# SM 44:1

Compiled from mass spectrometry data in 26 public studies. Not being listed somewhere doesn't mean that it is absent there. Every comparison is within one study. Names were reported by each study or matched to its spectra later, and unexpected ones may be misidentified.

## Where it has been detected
- blood plasma (Homo sapiens) [9 studies]
- blood serum (Homo sapiens) [3 studies]
- sciatic nerve (Mus musculus) [3 studies]
- Huh-7 Lok cells (Homo sapiens) [2 studies]
- blood plasma (Mus musculus) [2 studies]
- Huh7 cells (Homo sapiens) [1 study]
- subcutaneous adipose tissue (Homo sapiens) [1 study]
- GSC 8-11 cells (Homo sapiens) [1 study]
- pancreatic cyst fluid (Homo sapiens) [1 study]
- skeletal muscle (Homo sapiens) [1 study]
- muscle (Homo sapiens) [1 study]
- prostate (Homo sapiens) [1 study]
- umbilical cord blood plasma (Homo sapiens) [1 study]
- cord blood plasma (Homo sapiens) [1 study]
- kidney (Mus musculus) [1 study]
- liver (Mus musculus) [1 study]
- dorsal root ganglion (Mus musculus) [1 study]
- macrophages (Mus musculus) [1 study]
- skeletal muscle (Mus musculus) [1 study]
- lung airways (Mus musculus) [1 study]
- blood plasma (Rattus norvegicus) [1 study]
- supraspinatus muscle (Rattus norvegicus) [1 study]

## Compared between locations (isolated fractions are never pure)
- cord blood vs first trimester maternal plasma, in Homo sapiens: 2.8-fold higher (n=44)